## Akr1b8, Aldo-keto reductase family 1, member B8, Rattus norvegicus [G3V786]

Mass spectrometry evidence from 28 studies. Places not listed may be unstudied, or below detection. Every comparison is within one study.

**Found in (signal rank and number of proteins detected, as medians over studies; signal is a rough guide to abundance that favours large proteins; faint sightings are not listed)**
PC12 cells [no. 18 of 3600 (1 study)]
ovary [no. 35 of 2400 (1 study)]
C6 cells [no. 46 of 770 (1 study)]
liver microtissues [no. 120 of 880 (1 study)]
Sertoli cells [no. 420 of 4400 (1 study)]
bronchoalveolar lavage fluid [no. 350 of 1100 (1 study)]
testis [no. 760 of 4400 (2 studies, 700 to 810)]
spermatocytes [no. 970 of 4300 (1 study)]
kidney [no. 1200 of 6500 (2 studies, 990 to 1500)]
colon [no. 660 of 1800 (1 study)]
astrocytes [no. 970 of 3700 (1 study)]
cardiomyocytes [no. 1100 of 4000 (3 studies, 410 to 1500)]
atrial cardiomyocytes [no. 1300 of 4400 (1 study)]
thymus [no. 1300 of 3800 (1 study)]
submandibular gland [no. 1500 of 4700 (1 study)]
spermatids [no. 1500 of 4200 (1 study)]
lung [no. 2000 of 5100 (1 study)]
cardiac fibroblasts [no. 1500 of 2800 (1 study)]
cochlea [no. 1300 of 2000 (1 study)]
skeletal muscle [no. 1800 of 3400 (1 study)]
oligodendrocyte precursor cells [no. 2100 of 3400 (1 study)]
spinal cord [no. 3200 of 7100 (1 study)]
neurointermediate lobe of pituitary [no. 3400 of 7800 (1 study)]
cultured neuronal cells [no. 3500 of 6300 (1 study)]
bone marrow mesenchymal stromal cells [no. 4300 of 7300 (1 study)]

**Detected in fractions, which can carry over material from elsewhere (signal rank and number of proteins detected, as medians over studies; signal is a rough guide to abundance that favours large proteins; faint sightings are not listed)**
outer renal cortex, depleted of abundant proteins [no. 400 of 1500 (1 study)]
L6 myoblasts, membranes [no. 1500 of 6200 (1 study)]

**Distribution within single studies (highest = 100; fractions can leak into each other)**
testis 100, kidney 42, skeletal muscle 24, lung 24

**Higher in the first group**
7-day myotubes vs undifferentiated myoblasts — membrane-enriched fraction of rat L6 myoblast cell line differentiated into myotubes — 1.6-fold (n=3)
high-dose disulfiram vs control diet — liver of adult male Sprague-Dawley rats fed a standard diet — 2.5-fold (n=8)
Tbx18 transduction vs GFP transduction — neonatal rat ventricular myocytes in culture — 1.8-fold (n=5)

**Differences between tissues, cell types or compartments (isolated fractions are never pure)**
C6 glioma cells vs astrocytes — Rattus norvegicus — quantified only in C6 glioma (n=11)
cardiac fibroblasts vs cardiomyocytes — Rattus norvegicus — 1.8-fold lower (n=3)
defect callus with scaffold vs contralateral bone, non-diabetic rats, 21 days — femoral bone tissue of rats — 1.6-fold higher (n=4)
defect callus with scaffold vs contralateral bone, diabetic rats, 21 days — femoral bone tissue of rats — 1.3-fold higher (n=4)
lung vs kidney — Rattus norvegicus — 1.8-fold lower (n=4)
testis vs kidney — Rattus norvegicus — 2.5-fold higher (n=4)